## Escherichia coli yheV Uncharacterized protein YheV

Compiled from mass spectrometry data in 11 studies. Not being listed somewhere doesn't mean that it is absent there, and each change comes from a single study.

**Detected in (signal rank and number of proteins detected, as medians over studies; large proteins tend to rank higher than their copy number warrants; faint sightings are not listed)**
  cultured cells: rank 1500 of 2200 (7 studies, 1000 to 1900)

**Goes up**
  aerobic vs anaerobic growth, wild type, in uropathogenic Escherichia coli CFT073 cells grown in MOPS glucose minimal medium: 3× (n=3)
  aerobic vs anaerobic growth, wild type, in Escherichia coli K-12 MG1655 cells grown in MOPS glucose minimal medium: 5.7× (n=3)
  exponential phase vs lag phase, in Escherichia coli K-12 DH5α cells grown in M9LB medium: 1.9× (n=3)
  sdsR deletion vs wild type, in Escherichia coli K-12 MG1655 cells grown in Gutnick minimal medium and nitrogen-starved for 24 h: 1.5× (n=3)

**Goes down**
  early stationary phase vs exponential phase, in Escherichia coli K-12 DH5α cells grown in M9LB medium: 2× (n=3)
  nitroxoline-resistant mutant M7 vs wild type, in Escherichia coli ATCC 25922 grown to early stationary phase in Mueller-Hinton broth: quantified only in wild type (n=4)
  tolC ybjP double deletion vs wild type, stationary phase, in Escherichia coli BW25113 cells grown in Mueller Hinton broth, stationary phase: 1.5× (n=3)